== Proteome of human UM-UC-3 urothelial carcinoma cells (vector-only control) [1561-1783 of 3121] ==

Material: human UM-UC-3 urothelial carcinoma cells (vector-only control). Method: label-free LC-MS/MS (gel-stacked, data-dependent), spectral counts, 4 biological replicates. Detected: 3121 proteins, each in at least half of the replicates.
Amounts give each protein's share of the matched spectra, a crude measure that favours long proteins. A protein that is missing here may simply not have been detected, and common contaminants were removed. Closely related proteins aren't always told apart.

• UHRF1, E3 ubiquitin-protein ligase UHRF1	0.016%
• METTL1, tRNA (guanine-N(7)-)-methyltransferase	0.016%
• ATPAF1, ATP synthase mitochondrial F1 complex assembly factor 1	0.016%
• XRCC1, DNA repair protein XRCC1	0.016%
• EIF2B4, Translation initiation factor eIF2B subunit delta	0.016%
• MT-CO2, Cytochrome c oxidase subunit 2	0.016%
• HMGB3, High mobility group protein B3	0.016%
• INTS14, Integrator complex subunit 14	0.016%
• SEC13, Protein SEC13 homolog	0.016%
• MAIP1, m-AAA protease-interacting protein 1, mitochondrial	0.016%
• NOC2L, Nucleolar complex protein 2 homolog	0.016%
• CLPTM1, Putative lipid scramblase CLPTM1	0.016%
• RIC8A, Chaperone Ric-8A	0.016%
• RIOX2, Ribosomal oxygenase 2	0.016%
• VAPB, Vesicle-associated membrane protein-associated protein B/C	0.016%
• GBE1, 1,4-alpha-glucan-branching enzyme	0.016%
• SRI, Sorcin	0.016%
• H2AC21, Histone H2A type 2-B	0.016%
• PURA, Transcriptional activator protein Pur-alpha	0.016%
• POLR2C, DNA-directed RNA polymerase II subunit RPB3	0.016%
• SNX1, Sorting nexin-1	0.016%
• SUN1, SUN domain-containing protein 1	0.016%
• DCUN1D5, DCN1-like protein 5	0.016%
• PTPN11, Tyrosine-protein phosphatase non-receptor type 11	0.016%
• BIN1, Myc box-dependent-interacting protein 1	0.016%
• RALY, RNA-binding protein Raly	0.016%
• NIF3L1, NIF3-like protein 1	0.016%
• UQCRQ, Cytochrome b-c1 complex subunit 8	0.016%
• NXN, Nucleoredoxin	0.016%
• PREPL, Prolyl endopeptidase-like	0.016%
• IK, Protein Red	0.016%
• TP53, Cellular tumor antigen p53	0.016%
• NDUFA10, NADH dehydrogenase [ubiquinone] 1 alpha subcomplex subunit 10, mitochondrial	0.016%
• NAA25, N-alpha-acetyltransferase 25, NatB auxiliary subunit	0.016%
• MIF, Macrophage migration inhibitory factor	0.016%
• PGRMC2, Membrane-associated progesterone receptor component 2	0.016%
• MRPS16, Small ribosomal subunit protein bS16m	0.016%
• SNX9, Sorting nexin-9	0.016%
• CDC23, Cell division cycle protein 23 homolog	0.016%
• RPLP1, Large ribosomal subunit protein P1	0.016%
• DYNLL1, Dynein light chain 1, cytoplasmic	0.016%
• DRAP1, Dr1-associated corepressor	0.016%
• ERLIN1, Erlin-1	0.016%
• CAVIN3, Caveolae-associated protein 3	0.016%
• REXO2, Oligoribonuclease, mitochondrial	0.016%
• PSPC1, Paraspeckle component 1	0.016%
• PSMB4, Proteasome subunit beta type-4	0.016%
• GINS4, DNA replication complex GINS protein SLD5	0.016%
• ZRANB2, Zinc finger Ran-binding domain-containing protein 2	0.016%
• LAMP2, Lysosome-associated membrane glycoprotein 2	0.016%
• VAT1, Synaptic vesicle membrane protein VAT-1 homolog	0.015%
• HAPLN1, Hyaluronan and proteoglycan link protein 1	0.015%
• PHF6, PHD finger protein 6	0.015%
• VPS25, Vacuolar protein-sorting-associated protein 25	0.015%
• SYPL1, Synaptophysin-like protein 1	0.015%
• NUDCD3, NudC domain-containing protein 3	0.015%
• COX5B, Cytochrome c oxidase subunit 5B, mitochondrial	0.015%
• ERCC6L, DNA excision repair protein ERCC-6-like	0.015%
• LACTB2, Endoribonuclease LACTB2	0.015%
• LGALS3BP, Galectin-3-binding protein	0.015%
• NNMT, Nicotinamide N-methyltransferase	0.015%
• UBE2E1, Ubiquitin-conjugating enzyme E2 E1	0.015%
• SNRPD2, Small nuclear ribonucleoprotein Sm D2	0.015%
• QSOX2, Sulfhydryl oxidase 2	0.015%
• PCCB, Propionyl-CoA carboxylase beta chain, mitochondrial	0.015%
• TOP1, DNA topoisomerase 1	0.015%
• PRKAG1, 5'-AMP-activated protein kinase subunit gamma-1	0.015%
• BRIX1, Ribosome biogenesis protein BRX1 homolog	0.015%
• SRSF3, Serine/arginine-rich splicing factor 3	0.015%
• RPL21, Large ribosomal subunit protein eL21	0.015%
• CD9, CD9 antigen	0.015%
• SLC2A1, Solute carrier family 2, facilitated glucose transporter member 1	0.015%
• RPL36A, Large ribosomal subunit protein eL42	0.015%
• UFD1, Ubiquitin recognition factor in ER-associated degradation protein 1	0.015%
• PFDN5, Prefoldin subunit 5	0.015%
• H1-5, Histone H1.5	0.015%
• MOB1B, MOB kinase activator 1B	0.015%
• TM9SF3, Transmembrane 9 superfamily member 3	0.015%
• RRP8, Ribosomal RNA-processing protein 8	0.015%
• ALDH16A1, Aldehyde dehydrogenase family 16 member A1	0.015%
• RAP1GDS1, Rap1 GTPase-GDP dissociation stimulator 1	0.015%
• TPX2, Targeting protein for Xklp2	0.015%
• NLN, Neurolysin, mitochondrial	0.015%
• TBRG4, FAST kinase domain-containing protein 4	0.015%
• EXOSC1, Exosome complex component CSL4	0.015%
• ABHD11, sn-1-specific diacylglycerol lipase ABHD11	0.015%
• ALDH4A1, Delta-1-pyrroline-5-carboxylate dehydrogenase, mitochondrial	0.015%
• RPF2, Ribosome production factor 2 homolog	0.015%
• MLEC, Malectin	0.015%
• PRRC1, Protein PRRC1	0.015%
• SNX4, Sorting nexin-4	0.015%
• G3BP2, Ras GTPase-activating protein-binding protein 2	0.015%
• RPS24, Small ribosomal subunit protein eS24	0.015%
• MICOS13, MICOS complex subunit MIC13	0.015%
• PKN2, Serine/threonine-protein kinase N2	0.015%
• ITGAV, Integrin alpha-V	0.015%
• AATF, Protein AATF	0.015%
• SOD1, Superoxide dismutase [Cu-Zn]	0.015%
• RBM22, Pre-mRNA-splicing factor RBM22	0.015%
• SF3B6, Splicing factor 3B subunit 6	0.015%
• HTRA1, Serine protease HTRA1	0.015%
• SPCS3, Signal peptidase complex subunit 3	0.015%
• DAZAP1, DAZ-associated protein 1	0.015%
• NCSTN, Nicastrin	0.015%
• SMAD3, Mothers against decapentaplegic homolog 3	0.015%
• IL13RA2, Interleukin-13 receptor subunit alpha-2	0.015%
• SFXN3, Sideroflexin-3	0.015%
• TKFC, Triokinase/FMN cyclase	0.015%
• MINPP1, Multiple inositol polyphosphate phosphatase 1	0.015%
• MAGEC2, Melanoma-associated antigen C2	0.015%
• DNPH1, 5-hydroxymethyl-dUMP N-hydrolase	0.015%
• PLAU, Urokinase-type plasminogen activator	0.015%
• PMVK, Phosphomevalonate kinase	0.015%
• CUL5, Cullin-5	0.015%
• MED23, Mediator of RNA polymerase II transcription subunit 23	0.015%
• STRN4, Striatin-4	0.015%
• HDAC1, Histone deacetylase 1	0.015%
• NHERF1, Na(+)/H(+) exchange regulatory cofactor NHE-RF1	0.015%
• TOMM22, Mitochondrial import receptor subunit TOM22 homolog	0.015%
• UBE2V2, Ubiquitin-conjugating enzyme E2 variant 2	0.015%
• SMARCD1, SWI/SNF-related matrix-associated actin-dependent regulator of chromatin subfamily D member 1	0.015%
• HM13, Signal peptide peptidase	0.015%
• NAGK, N-acetyl-D-glucosamine kinase	0.015%
• TSR1, Pre-rRNA-processing protein TSR1 homolog	0.015%
• LTV1, Protein LTV1 homolog	0.015%
• RPL13, Large ribosomal subunit protein eL13	0.015%
• NFYC, Nuclear transcription factor Y subunit gamma	0.015%
• RPL31, Large ribosomal subunit protein eL31	0.015%
• FAM120A, Constitutive coactivator of PPAR-gamma-like protein 1	0.015%
• EED, Polycomb protein EED	0.015%
• WDR18, WD repeat-containing protein 18	0.015%
• PCYOX1, Prenylcysteine oxidase 1	0.015%
• NDUFA8, NADH dehydrogenase [ubiquinone] 1 alpha subcomplex subunit 8	0.015%
• POGZ, Pogo transposable element with ZNF domain	0.015%
• CALM1, Calmodulin-1	0.015%
• RPS21, Small ribosomal subunit protein eS21	0.014%
• RAB35, Ras-related protein Rab-35	0.014%
• STX18, Syntaxin-18	0.014%
• SVIL, Supervillin	0.014%
• SEC22B, Vesicle-trafficking protein SEC22b	0.014%
• RANBP1, Ran-specific GTPase-activating protein	0.014%
• DDX20, Probable ATP-dependent RNA helicase DDX20	0.014%
• ROCK2, Rho-associated protein kinase 2	0.014%
• TEX10, Testis-expressed protein 10	0.014%
• ARPC1A, Actin-related protein 2/3 complex subunit 1A	0.014%
• MRPL17, Large ribosomal subunit protein bL17m	0.014%
• ACBD3, Golgi resident protein GCP60	0.014%
• PUS1, Pseudouridylate synthase 1 homolog	0.014%
• IDH3B, Isocitrate dehydrogenase [NAD] subunit beta, mitochondrial	0.014%
• MVD, Diphosphomevalonate decarboxylase	0.014%
• ATG4B, Cysteine protease ATG4B	0.014%
• SBDS, Ribosome maturation protein SBDS	0.014%
• DERA, Deoxyribose-phosphate aldolase	0.014%
• SAMHD1, Deoxynucleoside triphosphate triphosphohydrolase SAMHD1	0.014%
• HGS, Hepatocyte growth factor-regulated tyrosine kinase substrate	0.014%
• C11orf68, UPF0696 protein C11orf68	0.014%
• CRNKL1, Crooked neck-like protein 1	0.014%
• POLR1C, DNA-directed RNA polymerases I and III subunit RPAC1	0.014%
• DERL1, Derlin-1	0.014%
• GGH, Gamma-glutamyl hydrolase	0.014%
• DCK, Deoxycytidine kinase	0.014%
• PON2, Serum paraoxonase/arylesterase 2	0.014%
• SRP54, Signal recognition particle subunit SRP54	0.014%
• HMGB2, High mobility group protein B2	0.014%
• MYDGF, Myeloid-derived growth factor	0.014%
• RNF20, E3 ubiquitin-protein ligase BRE1A	0.014%
• GOLT1B, Vesicle transport protein GOT1B	0.014%
• PRKRA, Interferon-inducible double-stranded RNA-dependent protein kinase activator A	0.014%
• PARP14, Protein mono-ADP-ribosyltransferase PARP14	0.014%
• SPTLC2, Serine palmitoyltransferase 2	0.014%
• NUP50, Nuclear pore complex protein Nup50	0.014%
• MRPL19, Large ribosomal subunit protein bL19m	0.014%
• COPS7A, COP9 signalosome complex subunit 7a	0.014%
• SPART, Spartin	0.014%
• CSTB, Cystatin-B	0.014%
• SRPK1, SRSF protein kinase 1	0.014%
• NELFA, Negative elongation factor A	0.014%
• TPP1, Tripeptidyl-peptidase 1	0.014%
• RBM42, RNA-binding protein 42	0.014%
• COPZ1, Coatomer subunit zeta-1	0.014%
• MKI67, Proliferation marker protein Ki-67	0.014%
• UBA6, Ubiquitin-like modifier-activating enzyme 6	0.014%
• PPP4C, Serine/threonine-protein phosphatase 4 catalytic subunit	0.014%
• RPL14, Large ribosomal subunit protein eL14	0.014%
• FTSJ3, pre-rRNA 2'-O-ribose RNA methyltransferase FTSJ3	0.014%
• PRMT3, Protein arginine N-methyltransferase 3	0.014%
• TMED7, Transmembrane emp24 domain-containing protein 7	0.014%
• EXOSC8, Exosome complex component RRP43	0.014%
• ERGIC1, Endoplasmic reticulum-Golgi intermediate compartment protein 1	0.014%
• CNN3, Calponin-3	0.014%
• ECE1, Endothelin-converting enzyme 1	0.014%
• MBOAT7, Membrane-bound acylglycerophosphatidylinositol O-acyltransferase MBOAT7	0.014%
• LSM8, U6 snRNA-associated Sm-like protein LSm8	0.014%
• PPA2, Inorganic pyrophosphatase 2, mitochondrial	0.014%
• LSG1, Large subunit GTPase 1 homolog	0.014%
• GTF3C5, General transcription factor 3C polypeptide 5	0.014%
• SNRPE, Small nuclear ribonucleoprotein E	0.014%
• POLA2, DNA polymerase alpha subunit B	0.014%
• M6PR, Cation-dependent mannose-6-phosphate receptor	0.014%
• STXBP3, Syntaxin-binding protein 3	0.014%
• MESD, LRP chaperone MESD	0.014%
• ARMC6, Armadillo repeat-containing protein 6	0.014%
• CHERP, Calcium homeostasis endoplasmic reticulum protein	0.014%
• SRSF11, Serine/arginine-rich splicing factor 11	0.014%
• TES, Testin	0.014%
• ANO6, Anoctamin-6	0.014%
• BAG6, Large proline-rich protein BAG6	0.014%
• FECH, Ferrochelatase, mitochondrial	0.014%
• UBE2O, (E3-independent) E2 ubiquitin-conjugating enzyme	0.013%
• HTATSF1, 17S U2 SnRNP complex component HTATSF1	0.013%
• TFCP2, Alpha-globin transcription factor CP2	0.013%
• NOL10, Nucleolar protein 10	0.013%
• ACOT9, Acyl-coenzyme A thioesterase 9, mitochondrial	0.013%
• CMPK1, UMP-CMP kinase	0.013%
• TTI2, TELO2-interacting protein 2	0.013%
• RBM12B, RNA-binding protein 12B	0.013%
• TCF25, Ribosome quality control complex subunit TCF25	0.013%
• GSDME, Gasdermin-E	0.013%
• PUM3, Pumilio homolog 3	0.013%
• MRPS34, Small ribosomal subunit protein mS34	0.013%
• CELF1, CUGBP Elav-like family member 1	0.013%
• URB1, Nucleolar pre-ribosomal-associated protein 1	0.013%
• ARFGAP2, ADP-ribosylation factor GTPase-activating protein 2	0.013%